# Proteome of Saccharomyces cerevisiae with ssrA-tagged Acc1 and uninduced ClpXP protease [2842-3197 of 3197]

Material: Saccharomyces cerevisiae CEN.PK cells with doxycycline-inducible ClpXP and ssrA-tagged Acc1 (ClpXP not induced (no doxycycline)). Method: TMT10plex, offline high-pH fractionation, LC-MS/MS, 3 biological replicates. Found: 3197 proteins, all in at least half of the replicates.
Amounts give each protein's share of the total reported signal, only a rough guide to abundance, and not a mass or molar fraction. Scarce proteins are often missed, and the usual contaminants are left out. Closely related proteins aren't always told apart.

2842. Superkiller protein 7 (SKI7) [Q08491]: 24 ppm
2843. GDP-mannose transporter 1 (VRG4) [P40107]: 24 ppm
2844. HMG2-induced ER-remodeling protein 1 (HER1) [Q12276]: 24 ppm
2845. TEL2-interacting protein 2 (TTI2) [P47168]: 24 ppm
2846. Pre-mRNA-splicing factor SPP382 (SPP382) [Q06411]: 24 ppm
2847. Cell division control protein 15 (CDC15) [P27636]: 24 ppm
2848. GTPase-activating protein GYP1 (GYP1) [Q08484]: 24 ppm
2849. Benzil reductase ((S)-benzoin forming) IRC24 (IRC24) [P40580]: 24 ppm
2850. Serine/threonine-protein phosphatase 2A activator 2 (RRD2) [Q12461]: 24 ppm
2851. Sphingoid long chain base kinase 5 (LCB5) [Q06147]: 24 ppm
2852. Ribosome-releasing factor 2, mitochondrial (MEF2) [P39677]: 24 ppm
2853. Transcriptional activator ARO80 (ARO80) [Q04052]: 24 ppm
2854. GPI inositol-deacylase (BST1) [P43571]: 24 ppm
2855. Arrestin-related trafficking adapter 6 (ALY1) [P36117]: 24 ppm
2856. Mannan endo-1,6-alpha-mannosidase DCW1 (DCW1) [P36091]: 24 ppm
2857. Repression factor of MSEs protein 1 (RFM1) [Q12192]: 24 ppm
2858. Probable pseudouridine-5'-phosphatase YKL033W-A (YKL033W-A) [Q86ZR7]: 24 ppm
2859. Genetic interactor of prohibitins 3, mitochondrial (GEP3) [Q08622]: 24 ppm
2860. tRNA 2'-phosphotransferase (TPT1) [Q12272]: 24 ppm
2861. Arginine--tRNA ligase, mitochondrial (MSR1) [P38714]: 24 ppm
2862. DNA polymerase delta subunit 3 (POL32) [P47110]: 24 ppm
2863. Transposon Ty1-MR1 Gag-Pol polyprotein (TY1B-MR1) [Q04214]: 23 ppm
2864. Vacuolar segregation protein 7 (VAC7) [P53950]: 23 ppm
2865. Protein NRD1 (NRD1) [P53617]: 23 ppm
2866. RQC trigger complex subunit CUE3 (CUE3) [P53137]: 23 ppm
2867. Regulator of phospholipase D SRF1 (SRF1) [Q12516]: 23 ppm
2868. Transcriptional activator of sulfur metabolism MET28 (MET28) [P40573]: 23 ppm
2869. Uncharacterized transporter YBR287W (YBR287W) [P38355]: 23 ppm
2870. Secreted protein CSS1 (CSS1) [P40442]: 23 ppm
2871. Low affinity K(+) transporter 1 (KCH1) [P47114]: 23 ppm
2872. Uncharacterized protein YBR230W-A (YBR230W-A) [Q3E762]: 23 ppm
2873. Actin-like protein ARP6 (ARP6) [Q12509]: 23 ppm
2874. Transcription initiation factor IIE subunit alpha (TFA1) [P36100]: 23 ppm
2875. Glyoxylate reductase 1 (GOR1) [P53839]: 23 ppm
2876. Zinc-regulated GTPase metalloprotein activator 1 (ZNG1) [P53729]: 23 ppm
2877. Tricalbin-3 (TCB3) [Q03640]: 23 ppm
2878. DNA repair protein RAD1 (RAD1) [P06777]: 23 ppm
2879. Thioredoxin-1 (TRX1) [P22217]: 23 ppm
2880. Ubiquinone biosynthesis protein COQ4, mitochondrial (COQ4) [O13525]: 23 ppm
2881. Arrestin-related trafficking adapter 10 (ART10) [P18634]: 23 ppm
2882. Cyclin CCL1 (CCL1) [P37366]: 23 ppm
2883. Glucan 1,3-beta-glucosidase 2 (EXG2) [P52911]: 23 ppm
2884. Putative methyltransferase YMR310C (YMR310C) [Q04867]: 23 ppm
2885. Uncharacterized protein YGR237C (YGR237C) [P50089]: 23 ppm
2886. Origin recognition complex subunit 5 (ORC5) [P50874]: 23 ppm
2887. Negative regulator of sporulation MDS3 (MDS3) [P53094]: 23 ppm
2888. Rhomboid protein 1, mitochondrial (PCP1) [P53259]: 23 ppm
2889. Mitochondrial protein PET191 (PET191) [Q02772]: 23 ppm
2890. Uncharacterized protein YDL183C (YDL183C) [P48569]: 23 ppm
2891. pH-response regulator protein palF/RIM8 (RIM8) [P53179]: 23 ppm
2892. Exosome complex component RRP46 (RRP46) [P53256]: 23 ppm
2893. Probable endonuclease LCL3 (LCL3) [P53153]: 23 ppm
2894. Pre-mRNA-splicing factor BUD31 (BUD31) [P25337]: 23 ppm
2895. ATP-dependent DNA helicase HMI1, mitochondrial (HMI1) [Q12039]: 22 ppm
2896. SAGA complex subunit HFI1 (HFI1) [Q12060]: 22 ppm
2897. Alpha-factor-transporting ATPase (STE6) [P12866]: 22 ppm
2898. Dolichol kinase (SEC59) [P20048]: 22 ppm
2899. 13 kDa ribonucleoprotein-associated protein (SNU13) [P39990]: 22 ppm
2900. Tryptophan permease (TAT2) [P38967]: 22 ppm
2901. Meiotic sister-chromatid recombination protein 3 (MSC3) [Q05812]: 22 ppm
2902. Protein STE5 (STE5) [P32917]: 22 ppm
2903. Mitochondrial chaperone BCS1 (BCS1) [P32839]: 22 ppm
2904. Partitioning protein REP2 (REP2) [P03872]: 22 ppm
2905. Uncharacterized protein YLR407W (YLR407W) [Q06070]: 22 ppm
2906. Sporulation protein RMD1 (RMD1) [Q03441]: 22 ppm
2907. Glycosylphosphatidylinositol anchor biosynthesis protein 11 (GPI11) [Q06636]: 22 ppm
2908. tRNA-splicing endonuclease subunit SEN54 (SEN54) [Q02825]: 22 ppm
2909. Assembly factor CBP4 (CBP4) [P37267]: 22 ppm
2910. Protein PRY2 (PRY2) [P36110]: 22 ppm
2911. Large ribosomal subunit protein P2B (RPP2B) [P02400]: 22 ppm
2912. Vitamin B6 transporter TPN1 (TPN1) [P53099]: 22 ppm
2913. Transcription factor AZF1 (AZF1) [P41696]: 22 ppm
2914. GPI ethanolamine phosphate transferase 2 (LAS21) [P40367]: 21 ppm
2915. GTPase-activating protein MSB4 (MSB4) [Q12317]: 21 ppm
2916. ARF3-interacting protein 1 (AFI1) [Q99222]: 21 ppm
2917. Putative tyrosine-protein phosphatase OCA6 (OCA6) [Q12454]: 21 ppm
2918. Inner kinetochore subunit NKP1 (NKP1) [Q12493]: 21 ppm
2919. Glycolytic genes transcriptional activator GCR1 (GCR1) [P07261]: 21 ppm
2920. Autophagy-related protein 22 (ATG22) [P25568]: 21 ppm
2921. Mitochondrial FAD-linked sulfhydryl oxidase ERV1 (ERV1) [P27882]: 21 ppm
2922. 6-phosphogluconolactonase 4 (SOL4) [P53315]: 21 ppm
2923. CCA tRNA nucleotidyltransferase, mitochondrial (CCA1) [P21269]: 21 ppm
2924. Probable mannosyltransferase KTR4 (KTR4) [P38131]: 21 ppm
2925. Protein PET54 (PET54) [P10834]: 21 ppm
2926. Uncharacterized protein YNR034W-A (YNR034W-A) [Q3E841]: 21 ppm
2927. NADPH-dependent aldehyde reductase ARI1 (ARI1) [P53111]: 21 ppm
2928. C-8 sterol isomerase ERG2 (ERG2) [P32352]: 21 ppm
2929. Structural protein MDM1 (MDM1) [Q01846]: 21 ppm
2930. Uncharacterized membrane protein YMR253C (YMR253C) [Q04835]: 21 ppm
2931. Mitochondrial translation factor 2 (MTF2) [P10849]: 20 ppm
2932. Actin-related protein 2 (ARP2) [P32381]: 20 ppm
2933. Large ribosomal subunit protein uL6B (RPL9B) [P51401]: 20 ppm
2934. Calmodulin (CMD1) [P06787]: 20 ppm
2935. Cytochrome B translational activator CBS2 (CBS2) [P14905]: 20 ppm
2936. Probable zinc transporter MSC2 (MSC2) [Q03455]: 20 ppm
2937. UDP-galactose transporter homolog 1 (HUT1) [Q12520]: 20 ppm
2938. Protein HUA2 (HUA2) [Q12134]: 20 ppm
2939. F-actin capping regulator BSP1 (BSP1) [Q06604]: 20 ppm
2940. Endoplasmic reticulum vesicle protein 25 (ERV25) [P54837]: 20 ppm
2941. 3-oxoacyl-[acyl-carrier-protein] synthase homolog (CEM1) [P39525]: 20 ppm
2942. Uncharacterized oxidoreductase YIR035C (YIR035C) [P40579]: 20 ppm
2943. Boron transporter 1 (BOR1) [P53838]: 20 ppm
2944. Protein SDS23 (SDS23) [P53172]: 20 ppm
2945. Large ribosomal subunit protein mL61 (MRP49) [P32388]: 20 ppm
2946. ULP1-interacting protein 4 (UIP4) [Q08926]: 20 ppm
2947. Uncharacterized transcriptional regulatory protein YLL054C (YLL054C) [Q12244]: 20 ppm
2948. Sterol uptake control protein 2 (UPC2) [Q12151]: 20 ppm
2949. Binder of USO1 and GRH1 protein 1 (BUG1) [Q12191]: 20 ppm
2950. Putative uncharacterized oxidoreductase YGL039W (YGL039W) [P53183]: 20 ppm
2951. Suppressor of yeast profilin deletion (SYP1) [P25623]: 20 ppm
2952. Vacuolar protein sorting-associated protein VTA1 (VTA1) [Q06263]: 20 ppm
2953. Uncharacterized protein YER152C (YER152C) [P10356]: 20 ppm
2954. Zinc finger protein YPR022C (YPR022C) [Q12139]: 19 ppm
2955. Phosphatidylserine decarboxylase proenzyme 1, mitochondrial (PSD1) [P39006]: 19 ppm
2956. Heat shock transcription factor (HSF1) [P10961]: 19 ppm
2957. DNA replication ATP-dependent helicase/nuclease DNA2 (DNA2) [P38859]: 19 ppm
2958. Pantothenate transporter FEN2 (FEN2) [P25621]: 19 ppm
2959. ATP-dependent helicase HRQ1 (HRQ1) [Q05549]: 19 ppm
2960. Spliceosomal protein DIB1 (DIB1) [Q06819]: 19 ppm
2961. Ubiquitin-conjugating enzyme E2 4 (UBC4) [P15731]: 19 ppm
2962. Required for respiratory growth protein 1, mitochondrial (RRG1) [Q12167]: 19 ppm
2963. D-3-phosphoglycerate dehydrogenase 1 (SER3) [P40054]: 19 ppm
2964. UPF0743 protein YCR087C-A (YCR087C-A) [P37263]: 19 ppm
2965. Negative RAS protein regulator protein (RPI1) [P23250]: 19 ppm
2966. 5'-AMP-activated protein kinase subunit gamma (SNF4) [P12904]: 19 ppm
2967. Glutathione S-transferase 1 (GTT1) [P40582]: 19 ppm
2968. Protein COS6 (COS6) [P53344]: 19 ppm
2969. Inositolphosphotransferase 1 (IPT1) [P38954]: 19 ppm
2970. Inner membrane mitoribosome receptor MBA1, mitochondrial (MBA1) [P38300]: 19 ppm
2971. High-osmolarity-induced transcription protein 1 (HOT1) [Q03213]: 19 ppm
2972. Seipin (SEI1) [Q06058]: 19 ppm
2973. Eisosome protein SEG2 (SEG2) [P34250]: 19 ppm
2974. Factor arrest protein 8 (FAR8) [Q05040]: 19 ppm
2975. Exocyst complex component EXO70 (EXO70) [P19658]: 19 ppm
2976. Putative mitochondrial carnitine O-acetyltransferase (YAT1) [P80235]: 19 ppm
2977. Increased recombination centers protein 19 (IRC19) [Q07843]: 19 ppm
2978. Adenine phosphoribosyltransferase 1 (APT1) [P49435]: 19 ppm
2979. Ribosome biogenesis protein SSF2 (SSF2) [Q12153]: 18 ppm
2980. VPS10 homolog 1 (VTH1) [P40438]: 18 ppm
2981. Uracil catabolism protein 2 (URC2) [Q04411]: 18 ppm
2982. t-SNARE affecting a late Golgi compartment protein 1 (TLG1) [Q03322]: 18 ppm
2983. Sterol 3-beta-glucosyltransferase (ATG26) [Q06321]: 18 ppm
2984. Prohibitin-1 (PHB1) [P40961]: 18 ppm
2985. ERAD-associated E3 ubiquitin-protein ligase HRD1 (HRD1) [Q08109]: 18 ppm
2986. Uncharacterized protein YGR122W (YGR122W) [P53272]: 18 ppm
2987. Autophagy-related protein 23 (ATG23) [Q06671]: 18 ppm
2988. Probable di- and tripeptidase DUG2 (DUG2) [P38149]: 18 ppm
2989. Steryl acetyl hydrolase 1 (SAY1) [P53324]: 18 ppm
2990. Protein SKG6 (SKG6) [P32900]: 18 ppm
2991. Protein IFH1 (IFH1) [P39520]: 18 ppm
2992. ATP synthase subunit J, mitochondrial (ATP18) [P81450]: 18 ppm
2993. Cell cycle serine/threonine-protein kinase CDC5/MSD2 (CDC5) [P32562]: 18 ppm
2994. DNA-directed RNA polymerase II subunit RPB11 (RPB11) [P38902]: 18 ppm
2995. Polyamine N-acetyltransferase 1 (PAA1) [Q12447]: 18 ppm
2996. NuA3 HAT complex component NTO1 (NTO1) [Q12311]: 18 ppm
2997. Pre-mRNA-splicing factor SNT309 (SNT309) [Q06091]: 18 ppm
2998. RNA polymerase II transcription factor B subunit 3 (TFB3) [Q03290]: 18 ppm
2999. Protein MSO1 (MSO1) [P53604]: 18 ppm
3000. Uncharacterized transcriptional regulatory protein YLR278C (YLR278C) [Q05854]: 18 ppm
3001. Protein HIR2 (HIR2) [P32480]: 18 ppm
3002. Protein MSS2, mitochondrial (MSS2) [P40990]: 17 ppm
3003. Long-chain-fatty-acid--CoA ligase 2 (FAA2) [P39518]: 17 ppm
3004. General alpha-glucoside permease (MAL11) [P53048]: 17 ppm
3005. Origin recognition complex subunit 4 (ORC4) [P54791]: 17 ppm
3006. Transcription factor VHR1 (VHR1) [P40522]: 17 ppm
3007. Protein DIA1 (DIA1) [P54005]: 17 ppm
3008. COMPASS component BRE2 (BRE2) [P43132]: 17 ppm
3009. Protein SPT23 (SPT23) [P35210]: 17 ppm
3010. Phosphatidylinositol 4,5-bisphosphate 5-phosphatase INP54 (INP54) [Q08227]: 17 ppm
3011. Proliferating cell nuclear antigen (POL30) [P15873]: 17 ppm
3012. Cell division control protein 10 (CDC10) [P25342]: 17 ppm
3013. Putative 6-phosphofructo-2-kinase/fructose-2,6-bisphosphatase YLR345W (YLR345W) [Q06137]: 17 ppm
3014. Histone H2A.Z-specific chaperone CHZ1 (CHZ1) [P40019]: 17 ppm
3015. DNA-(apurinic or apyrimidinic site) endonuclease 2 (APN2) [P38207]: 17 ppm
3016. Mitogen-activated protein kinase FUS3 (FUS3) [P16892]: 17 ppm
3017. Transcription factor BYE1 (BYE1) [P36106]: 17 ppm
3018. Kynurenine formamidase (BNA7) [Q04066]: 17 ppm
3019. Restriction of telomere capping protein 5 (RTC5) [Q12108]: 17 ppm
3020. Uncharacterized membrane protein YBR220C (YBR220C) [P38318]: 17 ppm
3021. Biotin--protein ligase (BPL1) [P48445]: 17 ppm
3022. Kinesin-like protein KIP2 (KIP2) [P28743]: 17 ppm
3023. Subtilisin-like protease 3 (YSP3) [P25036]: 17 ppm
3024. SNF1 protein kinase subunit beta-1 (SIP1) [P32578]: 17 ppm
3025. Large ribosomal subunit protein mL50 (MRPL13) [Q02204]: 17 ppm
3026. Meiotic activator RIM4 (RIM4) [P38741]: 16 ppm
3027. Chitin synthase export chaperone (CHS7) [P38843]: 16 ppm
3028. Uncharacterized protein YLR283W, mitochondrial (YLR283W) [Q05867]: 16 ppm
3029. Regulatory protein SIR1 (SIR1) [P21691]: 16 ppm
3030. Homocysteine S-methyltransferase 2 (SAM4) [Q08985]: 16 ppm
3031. Uncharacterized protein YOR389W (YOR389W) [Q08912]: 16 ppm
3032. Adenylate cyclase (CYR1) [P08678]: 16 ppm
3033. G2/mitotic-specific cyclin-4 (CLB4) [P24871]: 16 ppm
3034. Diacylglycerol O-acyltransferase 1 (DGA1) [Q08650]: 16 ppm
3035. Morphogenesis-related protein MSB1 (MSB1) [P21339]: 16 ppm
3036. Protein SCM3 (SCM3) [Q12334]: 16 ppm
3037. Mitochondrial carrier protein LEU5 (LEU5) [P38702]: 16 ppm
3038. Large ribosomal subunit protein mL54 (MRPL37) [P36532]: 16 ppm
3039. Histone acetyltransferase RTT109 (RTT109) [Q07794]: 16 ppm
3040. Non-structural maintenance of chromosome element 4 (NSE4) [P43124]: 16 ppm
3041. Uncharacterized protein YDL144C (YDL144C) [Q07589]: 16 ppm
3042. Retrograde regulation protein 3 (RTG3) [P38165]: 16 ppm
3043. ADIPOR-like receptor IZH2 (IZH2) [Q12442]: 16 ppm
3044. Small ribosomal subunit protein mS43 (MRP1) [P10662]: 16 ppm
3045. Protoplast secreted protein 2 (PST2) [Q12335]: 16 ppm
3046. Dihydroxyacetone kinase 2 (DAK2) [P43550]: 16 ppm
3047. tRNA pseudouridine(31) synthase (PUS6) [P53294]: 16 ppm
3048. Chromosomal passenger complex protein BIR1 (BIR1) [P47134]: 16 ppm
3049. Probable palmitoyltransferase AKR2 (AKR2) [Q12013]: 16 ppm
3050. Uncharacterized protein YMR130W (YMR130W) [Q04223]: 16 ppm
3051. Probable transporter MCH1 (MCH1) [Q07376]: 15 ppm
3052. Nucleotide exchange factor SIL1 (SIL1) [Q08199]: 15 ppm
3053. Uncharacterized protein YBR225W (YBR225W) [P38321]: 15 ppm
3054. ATP-dependent helicase SGS1 (SGS1) [P35187]: 15 ppm
3055. Alcohol dehydrogenase 2 (ADH2) [P00331]: 15 ppm
3056. Protein PSP1 (PSP1) [P50896]: 15 ppm
3057. Myo-inositol transporter 2 (ITR2) [P30606]: 15 ppm
3058. Autophagy-related protein 21 (ATG21) [Q02887]: 15 ppm
3059. Vacuolar serine-type carboxypeptidase ATG42 (ATG42) [P38109]: 15 ppm
3060. Transcriptional activator/repressor MOT3 (MOT3) [P54785]: 15 ppm
3061. General transcription and DNA repair factor IIH subunit TFB2 (TFB2) [Q02939]: 15 ppm
3062. Putative endoplasmic reticulum mannosidase MNL2 (MNL2) [Q12205]: 15 ppm
3063. Tyrosine-protein phosphatase 2 (PTP2) [P29461]: 15 ppm
3064. Cell wall assembly regulator SMI1 (SMI1) [P32566]: 15 ppm
3065. Mediator of replication checkpoint protein 1 (MRC1) [P25588]: 15 ppm
3066. Siderophore iron transporter ARN1 (ARN1) [P38731]: 15 ppm
3067. Sulfite efflux pump SSU1 (SSU1) [P41930]: 15 ppm
3068. Succinate dehydrogenase [ubiquinone] cytochrome b small subunit, mitochondrial (SDH4) [P37298]: 15 ppm
3069. Serine/threonine-protein phosphatase 4 catalytic subunit (PPH3) [P32345]: 15 ppm
3070. Pre-mRNA-splicing factor SLT11 (ECM2) [P38241]: 15 ppm
3071. High glucose sensor RGT2 (RGT2) [Q12300]: 15 ppm
3072. Uncharacterized protein YDR132C (YDR132C) [Q03900]: 15 ppm
3073. Protein DSF2 (DSF2) [P38213]: 14 ppm
3074. Protein SLF1 (SLF1) [Q12034]: 14 ppm
3075. ATP-NADH kinase YEF1 (YEF1) [P32622]: 14 ppm
3076. CDP-diacylglycerol--glycerol-3-phosphate 3-phosphatidyltransferase (PGS1) [P25578]: 14 ppm
3077. Polyphosphatidylinositol phosphatase INP52 (INP52) [P50942]: 14 ppm
3078. Protein MNE1 (MNE1) [P24720]: 14 ppm
3079. Glutamate decarboxylase (GAD1) [Q04792]: 14 ppm
3080. Ribosomal lysine N-methyltransferase 5 (RKM5) [Q12367]: 14 ppm
3081. SRP-independent targeting protein 2 (ENV10) [Q99382]: 14 ppm
3082. Small ribosomal subunit protein bS16m (MRPS16) [Q02608]: 14 ppm
3083. Cytokinesis protein 3 (CYK3) [Q07533]: 14 ppm
3084. Aspartic proteinase yapsin-3 (YPS3) [Q12303]: 14 ppm
3085. Ferric reductase transmembrane component 5 (FRE5) [Q08908]: 14 ppm
3086. Transcriptional activator protein DAL81 (DAL81) [P21657]: 14 ppm
3087. Sensitive to high expression protein 9, mitochondrial (SHE9) [Q04172]: 14 ppm
3088. Probable transcription factor TDA9 (TDA9) [Q04545]: 14 ppm
3089. mRNA cleavage and polyadenylation factor CLP1 (CLP1) [Q08685]: 14 ppm
3090. Maintenance of telomere capping protein 5 (MTC5) [Q03897]: 14 ppm
3091. Palmitoyltransferase PFA5 (PFA5) [Q03289]: 14 ppm
3092. Histone acetyltransferase ESA1 (ESA1) [Q08649]: 14 ppm
3093. DNA repair protein RAD50 (RAD50) [P12753]: 14 ppm
3094. Protein LIN1 (LIN1) [P38852]: 13 ppm
3095. Phosphoenolpyruvate carboxykinase (ATP) (PCK1) [P10963]: 13 ppm
3096. Large ribosomal subunit protein uL14m (MRPL38) [P35996]: 13 ppm
3097. Inositol monophosphatase 2 (INM2) [Q05533]: 13 ppm
3098. Putative lipase ATG15 (ATG15) [P25641]: 13 ppm
3099. Cytochrome c oxidase subunit 13, mitochondrial (COX13) [P32799]: 13 ppm
3100. Peroxisomal coenzyme A diphosphatase 1, peroxisomal (PCD1) [Q12524]: 13 ppm
3101. Pre-mRNA-splicing factor CWC2 (CWC2) [Q12046]: 13 ppm
3102. VPS4-associated protein 1 (VFA1) [P40080]: 13 ppm
3103. Ubiquitin carboxyl-terminal hydrolase 12 (UBP12) [P39538]: 13 ppm
3104. Protein arginine N-methyltransferase 2 (RMT2) [Q03305]: 13 ppm
3105. Cytochrome c oxidase subunit 5B, mitochondrial (COX5B) [P00425]: 13 ppm
3106. Uncharacterized protein YPL071C (YPL071C) [Q02864]: 13 ppm
3107. General control transcription factor GCN4 (GCN4) [P03069]: 13 ppm
3108. Protein SLY1 (SLY1) [P22213]: 13 ppm
3109. Mitochondrial aspartate-glutamate transporter AGC1 (AGC1) [Q12482]: 13 ppm
3110. Protein-toxin resistance protein KTD1 (KTD1) [P39548]: 12 ppm
3111. Protein AIM2 (AIM2) [P39721]: 12 ppm
3112. Uncharacterized protein YML079W (YML079W) [Q03629]: 12 ppm
3113. Protein ERP4 (ERP4) [Q12450]: 12 ppm
3114. Protein ERP5 (ERP5) [P38819]: 12 ppm
3115. S-methyl-5'-thioadenosine phosphorylase (MEU1) [Q07938]: 12 ppm
3116. Sorting assembly machinery 35 kDa subunit (SAM35) [P14693]: 12 ppm
3117. 2-hydroxyacyl-CoA lyase (PXP1) [P39994]: 12 ppm
3118. [Pyruvate dehydrogenase [acetyl-transferring]]-phosphatase 2, mitochondrial (PTC6) [P25646]: 12 ppm
3119. F-actin-capping protein subunit alpha (CAP1) [P28495]: 12 ppm
3120. Mannosyl phosphorylinositol ceramide synthase CSH1 (CSH1) [P38287]: 12 ppm
3121. Protein JSN1 (JSN1) [P47135]: 12 ppm
3122. Endoplasmic reticulum transmembrane protein 2 (YET2) [Q04210]: 12 ppm
3123. GPI transamidase component GAB1 (GAB1) [P41733]: 12 ppm
3124. Flavin carrier protein 1 (FLC1) [Q08967]: 12 ppm
3125. Anaphase-promoting complex subunit CDC23 (CDC23) [P16522]: 11 ppm
3126. F-box protein SKP2 (SKP2) [P42843]: 11 ppm
3127. Serine/threonine-protein kinase YPK2/YKR2 (YPK2) [P18961]: 11 ppm
3128. Spindle assembly checkpoint component MAD3 (MAD3) [P47074]: 11 ppm
3129. Crossover junction endonuclease MUS81 (MUS81) [Q04149]: 11 ppm
3130. E3 SUMO-protein ligase SIZ1 (SIZ1) [Q04195]: 11 ppm
3131. Uncharacterized protein YMR160W (YMR160W) [Q03823]: 11 ppm
3132. Polyamine transporter 4 (TPO4) [Q12256]: 11 ppm
3133. Bud site selection protein RAX1 (RAX1) [Q08760]: 11 ppm
3134. ATP-dependent RNA helicase MRH4, mitochondrial (MRH4) [P53166]: 11 ppm
3135. Ribose-phosphate pyrophosphokinase 2 (PRS2) [P38620]: 11 ppm
3136. ER-derived vesicles protein ERV41 (ERV41) [Q04651]: 11 ppm
3137. Cardiolipin-specific deacylase 1, mitochondrial (CLD1) [P53264]: 11 ppm
3138. Mitogen-activated protein kinase HOG1 (HOG1) [P32485]: 11 ppm
3139. Mitochondrial glycine transporter (HEM25) [Q07534]: 11 ppm
3140. mRNA-capping enzyme subunit alpha (CEG1) [Q01159]: 11 ppm
3141. Arginine metabolism regulation protein II (ARG81) [P05085]: 10 ppm
3142. SWIRM domain-containing protein FUN19 (FUN19) [P28003]: 10 ppm
3143. Transcription initiation factor TFIID subunit 8 (TAF8) [Q03750]: 10 ppm
3144. Uncharacterized membrane protein YGR016W (YGR016W) [P53209]: 10 ppm
3145. Protein DSS4 (DSS4) [P32601]: 10 ppm
3146. Telomere length regulation protein TEL2 (TEL2) [P53038]: 10 ppm
3147. Protein ECM30 (ECM30) [Q06673]: 10 ppm
3148. Pheromone-regulated membrane protein 8 (PRM8) [P53174]: 10 ppm
3149. Thiamine pyrophosphokinase (THI80) [P35202]: 9.9 ppm
3150. Zinc-regulated transporter 1 (ZRT1) [P32804]: 9.9 ppm
3151. RNA polymerase II holoenzyme cyclin-like subunit (SSN8) [P47821]: 9.7 ppm
3152. Protein HIR1 (HIR1) [P32479]: 9.7 ppm
3153. Mitochondrial thiamine pyrophosphate carrier 1 (TPC1) [P53257]: 9.7 ppm
3154. Pre-mRNA-splicing factor NTC20 (NTC20) [P38302]: 9.4 ppm
3155. Bud site selection protein 14 (BUD14) [P27637]: 9.4 ppm
3156. Small nuclear ribonucleoprotein-associated protein B (SMB1) [P40018]: 9.2 ppm
3157. Small ribosomal subunit protein mS33 (RSM27) [P53305]: 9.2 ppm
3158. DNA repair and recombination protein RAD26 (RAD26) [P40352]: 8.9 ppm
3159. AP-2 complex subunit sigma (APS2) [Q00381]: 8.8 ppm
3160. Autophagy-related protein 9 (ATG9) [Q12142]: 8.8 ppm
3161. Oligoribonuclease, mitochondrial (REX2) [P54964]: 8.7 ppm
3162. ATP synthase subunit e, mitochondrial (TIM11) [P81449]: 8.3 ppm
3163. Ferric reductase transmembrane component 3 (FRE3) [Q08905]: 8.1 ppm
3164. Probable ferric reductase transmembrane component 8 (FRE8) [Q12209]: 8.1 ppm
3165. DNA-directed RNA polymerase I subunit RPA12 (RPA12) [P32529]: 8 ppm
3166. SAGA complex subunit SPT20 (SPT20) [P50875]: 7.9 ppm
3167. 3-hydroxyanthranilate 3,4-dioxygenase (BNA1) [P47096]: 7.9 ppm
3168. Oleate-activated transcription factor 1 (OAF1) [P39720]: 7.9 ppm
3169. Vacuolar protein-sorting-associated protein 36 (VPS36) [Q06696]: 7.7 ppm
3170. High-affinity potassium transport protein (TRK1) [P12685]: 7.6 ppm
3171. Lysophospholipase 2 (PLB2) [Q03674]: 7.6 ppm
3172. Transcription factor SMP1 (SMP1) [P38128]: 7.4 ppm
3173. Transcriptional activator HAA1 (HAA1) [Q12753]: 7.3 ppm
3174. Maintenance of telomere capping protein 6 (MTC6) [P38849]: 7.3 ppm
3175. Regulator of drug sensitivity 2 (RDS2) [P19541]: 7.2 ppm
3176. Uncharacterized oxidoreductase YJR096W (YJR096W) [P47137]: 7 ppm
3177. Factor arrest protein 3 (FAR3) [P46671]: 6.9 ppm
3178. Siderophore iron transporter 1 (SIT1) [P39980]: 6.9 ppm
3179. tRNA A64-2'-O-ribosylphosphate transferase (RIT1) [P23796]: 6.9 ppm
3180. DASH complex subunit DUO1 (DUO1) [P53168]: 6.8 ppm
3181. Prospore membrane adapter protein SPO71 (SPO71) [Q03868]: 6.8 ppm
3182. Serine/threonine-protein kinase TEL1 (TEL1) [P38110]: 6.6 ppm
3183. 2-deoxyglucose-6-phosphate phosphatase 2 (DOG2) [P38773]: 6.5 ppm
3184. Hydroxyacyl-thioester dehydratase type 2, mitochondrial (HTD2) [P38790]: 6.5 ppm
3185. Thiosulfate:glutathione sulfurtransferase (RDL1) [Q12305]: 5.9 ppm
3186. Uncharacterized protein YBR197C (YBR197C) [P38306]: 5.4 ppm
3187. Mediator of RNA polymerase II transcription subunit 10 (NUT2) [Q06213]: 5.4 ppm
3188. Protein ARV1 (ARV1) [Q06541]: 5.4 ppm
3189. Mitochondrial translation factor ATP22 (ATP22) [P50273]: 5.2 ppm
3190. Actin-related protein 7 (ARP7) [Q12406]: 5 ppm
3191. Acyl carrier protein, mitochondrial (ACP1) [P32463]: 4.9 ppm
3192. ER-derived vesicles protein ERV15 (ERV15) [P38312]: 4.7 ppm
3193. Tubulin beta chain (TUB2) [P02557]: 4.6 ppm
3194. RNA polymerase II-associated protein RBA50 (RBA50) [Q04418]: 4.6 ppm
3195. Anaphase-promoting complex subunit 2 (APC2) [Q12440]: 4.5 ppm
3196. U2 small nuclear ribonucleoprotein A' (LEA1) [Q08963]: 3.8 ppm
3197. Ferric/cupric reductase transmembrane component 2 (FRE2) [P36033]: 2.2 ppm